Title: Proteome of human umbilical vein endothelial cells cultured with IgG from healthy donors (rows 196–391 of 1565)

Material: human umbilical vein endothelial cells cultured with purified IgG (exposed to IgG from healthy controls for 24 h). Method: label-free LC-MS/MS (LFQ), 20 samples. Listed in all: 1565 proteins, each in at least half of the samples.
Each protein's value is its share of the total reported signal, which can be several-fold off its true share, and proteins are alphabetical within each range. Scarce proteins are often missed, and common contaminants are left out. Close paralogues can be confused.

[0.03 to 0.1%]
Actin-related protein 2/3 complex subunit 1A (A0A1W2PNV4); Actin-related protein 3 (ACTR3); Aldo-keto reductase family 1 member B1 (AKR1B1); ADP-ribosylation factor 4 (ARF4); Rho GDP-dissociation inhibitor 2 (ARHGDIB); Actin-related protein 2/3 complex subunit 1B (ARPC1B); Actin-related protein 2/3 complex subunit 4 (ARPC4); ATP synthase F(1) complex subunit beta, mitochondrial (ATP5F1B); ATP synthase F(1) complex subunit gamma, mitochondrial (ATP5F1C); ATP synthase F(1) complex subunit delta, mitochondrial (ATP5F1D); ATP synthase F(0) complex subunit g, mitochondrial (ATP5MG); ATP synthase peripheral stalk subunit b, mitochondrial (ATP5PB); ATP synthase peripheral stalk subunit d, mitochondrial (ATP5PD); Beta-2-microglobulin (B2M); Brain acid soluble protein 1 (BASP1); Basigin (BSG); Caldesmon (CALD1); Calnexin (CANX); Adenylyl cyclase-associated protein 1 (CAP1); Calpain-2 catalytic subunit (CAPN2); F-actin-capping protein subunit beta (CAPZB); Caveolae-associated protein 2 (CAVIN2); T-complex protein 1 subunit beta (CCT2); T-complex protein 1 subunit delta (CCT4); T-complex protein 1 subunit theta (CCT8); CD151 antigen (CD151); Hsp90 co-chaperone Cdc37 (CDC37); Chloride intracellular channel protein 1 (CLIC1); Chloride intracellular channel protein 4 (CLIC4).
Clathrin light chain A (CLTA); Clathrin heavy chain 1 (CLTC); Collagen alpha-2(I) chain (COL1A2); Coatomer subunit gamma-1 (COPG1); Cysteine-rich protein 2 (CRIP2); Citrate synthase, mitochondrial (CS); Exportin-2 (CSE1L); Cathepsin D (CTSD); Cathepsin Z (CTSZ); Drebrin (DBN1); Probable ATP-dependent RNA helicase DDX17 (DDX17); Spliceosome RNA helicase DDX39B (DDX39B); Dihydropyrimidinase-related protein 2 (DPYSL2); Destrin (DSTN); EGF-like repeat and discoidin I-like domain-containing protein 3 (EDIL3); Elongation factor 1-beta (EEF1B2); Elongation factor 1-gamma (EEF1G); Eukaryotic initiation factor 4A-I (EIF4A1); Eukaryotic initiation factor 4A-II (EIF4A2); Eukaryotic initiation factor 4A-III (EIF4A3); Eukaryotic translation initiation factor 5A-1 (EIF5A/EIF5AL1); Endoglin (ENG); Gamma-enolase (ENO2); Epiplakin (EPPK1); Four and a half LIM domains protein 2 (FHL2); Flotillin-1 (FLOT1); Fascin (FSCN1); Glucose-6-phosphate 1-dehydrogenase (G6PD); Neutral alpha-glucosidase AB (GANAB).
Rab GDP dissociation inhibitor alpha (GDI1); Rab GDP dissociation inhibitor beta (GDI2); Guanine nucleotide-binding protein G(i) subunit alpha-2 (GNAI2/GNAI1); Guanine nucleotide-binding protein G(i) subunit alpha-3 (GNAI3); Guanine nucleotide-binding protein G(I)/G(S)/G(O) subunit gamma-12 (GNG12); Trifunctional enzyme subunit alpha, mitochondrial (HADHA); Adenosine 5'-monophosphoramidase HINT1 (HINT1); Hexokinase-1 (HK1); High mobility group protein B2 (HMGB2); High mobility group nucleosome-binding domain-containing protein 3 (HMGN3); Heterogeneous nuclear ribonucleoprotein F (HNRNPF); Heterogeneous nuclear ribonucleoprotein H3 (HNRNPH3); Heterogeneous nuclear ribonucleoprotein L (HNRNPL); Heterogeneous nuclear ribonucleoprotein U (HNRNPU); GTPase HRas (HRAS/KRAS); Stress-70 protein, mitochondrial (HSPA9); Interleukin enhancer-binding factor 3 (ILF3); Jupiter microtubule associated homolog 1 (JPT1); Importin subunit beta-1 (KPNB1); Kinectin (KTN1); Microtubule-associated protein 4 (MAP4); Cell surface glycoprotein MUC18 (MCAM); Malate dehydrogenase, cytoplasmic (MDH1); Glutathione S-transferase 3, mitochondrial (MGST3); Major vault protein (MVP); Myeloid-derived growth factor (MYDGF); Myoferlin (MYOF); Nucleolin (NCL); Non-POU domain-containing octamer-binding protein (NONO).
NPC intracellular cholesterol transporter 2 (NPC2); NAD(P)H dehydrogenase [quinone] 1 (NQO1); Proliferation-associated protein 2G4 (PA2G4); Parkinson disease protein 7 (PARK7); Proliferating cell nuclear antigen (PCNA); Protein disulfide-isomerase A4 (PDIA4); PDZ and LIM domain protein 1 (PDLIM1); Astrocytic phosphoprotein PEA-15 (PEA15); Phosphatidylethanolamine-binding protein 1 (PEBP1); ATP-dependent 6-phosphofructokinase, muscle type (PFKM); ATP-dependent 6-phosphofructokinase, platelet type (PFKP); Phosphoglycerate mutase 1 (PGAM1); Prohibitin 1 (PHB1); Prohibitin-2 (PHB2); Plectin (PLEC); Procollagen-lysine,2-oxoglutarate 5-dioxygenase 2 (PLOD2); Thioredoxin-dependent peroxide reductase, mitochondrial (PRDX3); Proteasome subunit alpha type-5 (PSMA5); 26S proteasome non-ATPase regulatory subunit 2 (PSMD2); Polypyrimidine tract-binding protein 1 (PTBP1); Prostaglandin E synthase 3 (PTGES3); Prothymosin alpha (PTMA); Parathymosin (PTMS); CSDA protein (Q96GD7); Ras-related protein Rab-1A (RAB1A); Ras-related protein Rab-1B (RAB1B); Ras-related protein Rab-5C (RAB5C); Ras-related protein Rab-6A (RAB6A/RAB6B/RAB6D); Ras-related protein Rab-8A (RAB8A).
Ras-related C3 botulinum toxin substrate 1 (RAC1/RAC3); Ras-related C3 botulinum toxin substrate 2 (RAC2); Ras-related protein Ral-A (RALA); Ras-related protein Rap-1b (RAP1B/RAP1BL/RAP1A); Transforming protein RhoA (RHOA); Rho-related GTP-binding protein RhoC (RHOC); Large ribosomal subunit protein uL16 (RPL10); Large ribosomal subunit protein uL1 (RPL10A); Large ribosomal subunit protein uL13 (RPL13A); Large ribosomal subunit protein uL22 (RPL17); Large ribosomal subunit protein eL21 (RPL21); Large ribosomal subunit protein eL22 (RPL22); Large ribosomal subunit protein uL24 (RPL26/RPL26L1); Large ribosomal subunit protein eL28 (RPL28); Large ribosomal subunit protein uL3 (RPL3); Large ribosomal subunit protein eL34 (RPL34); Large ribosomal subunit protein eL33 (RPL35A); Large ribosomal subunit protein eL42 (RPL36A/RPL36AL); Large ribosomal subunit protein eL43 (RPL37A); Large ribosomal subunit protein uL4 (RPL4); Large ribosomal subunit protein uL18 (RPL5); Large ribosomal subunit protein uL6 (RPL9); Large ribosomal subunit protein uL10 (RPLP0); Dolichyl-diphosphooligosaccharide--protein glycosyltransferase subunit 1 (RPN1); Small ribosomal subunit protein eS10 (RPS10/RPS10P5); Small ribosomal subunit protein uS17 (RPS11); Small ribosomal subunit protein eS12 (RPS12); Small ribosomal subunit protein uS15 (RPS13); Small ribosomal subunit protein uS19 (RPS15).
Small ribosomal subunit protein uS9 (RPS16); Small ribosomal subunit protein eS17 (RPS17); Small ribosomal subunit protein uS13 (RPS18); Small ribosomal subunit protein uS10 (RPS20); Small ribosomal subunit protein uS12 (RPS23); Small ribosomal subunit protein eS25 (RPS25); Small ribosomal subunit protein eS26 (RPS26/RPS26P11); Small ribosomal subunit protein eS28 (RPS28); Small ribosomal subunit protein eS4, Y isoform 1 (RPS4Y1); Small ribosomal subunit protein uS7 (RPS5); Small ribosomal subunit protein eS6 (RPS6); Small ribosomal subunit protein uS4 (RPS9); Small ribosomal subunit protein uS2 (RPSA/RPSA2); Ribosome-binding protein 1 (RRBP1); Protein S100-A10 (S100A10); Protein S100-A16 (S100A16); SAP domain-containing ribonucleoprotein (SARNP); Vesicle-trafficking protein SEC22b (SEC22B); Protein transport protein Sec61 subunit alpha isoform 1 (SEC61A1); Splicing factor, proline- and glutamine-rich (SFPQ); Small nuclear ribonucleoprotein Sm D2 (SNRPD2); Superoxide dismutase [Cu-Zn] (SOD1); Spectrin alpha chain, non-erythrocytic 1 (SPTAN1); Signal recognition particle 14 kDa protein (SRP14); Serine/arginine-rich splicing factor 2 (SRSF2); Serine/arginine-rich splicing factor 3 (SRSF3); Single-stranded DNA-binding protein, mitochondrial (SSBP1); Stress-induced-phosphoprotein 1 (STIP1); Stathmin (STMN1).
Succinate--CoA ligase [GDP-forming] subunit beta, mitochondrial (SUCLG2); Small ubiquitin-related modifier 3 (SUMO3); Transaldolase (TALDO1); T-complex protein 1 subunit alpha (TCP1); Thrombospondin-1 (THBS1); Talin-1 (TLN1); Transmembrane emp24 domain-containing protein 10 (TMED10); Voltage-gated monoatomic cation channel TMEM109 (TMEM109); Titin (TTN); Elongation factor Tu, mitochondrial (TUFM); Ubiquitin-conjugating enzyme E2 L3 (UBE2L3); Ubiquitin carboxyl-terminal hydrolase isozyme L1 (UCHL1); Synaptic vesicle membrane protein VAT-1 homolog (VAT1); Vinculin (VCL); Transitional endoplasmic reticulum ATPase (VCP); Non-selective voltage-gated ion channel VDAC3 (VDAC3); von Willebrand factor (VWF); Y-box-binding protein 1 (YBX1); Zyxin (ZYX).

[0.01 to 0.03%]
Heterogeneous nuclear ribonucleoprotein D0 (HNRNPD); Macrophage migration inhibitory factor (MIF); Mitochondrial carrier homolog 2 (MTCH2).